**ZNF133 (Zinc finger protein 133), Homo sapiens [P52736]**

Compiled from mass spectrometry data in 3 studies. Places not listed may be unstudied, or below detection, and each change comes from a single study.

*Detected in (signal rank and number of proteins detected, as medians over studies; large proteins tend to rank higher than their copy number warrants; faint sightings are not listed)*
- 2-cell embryo: rank 4000 of 6100 (1 study)
- SEM cells: rank 5100 of 8100 (1 study)
- D283 Med cells: rank 5900 of 9600 (1 study)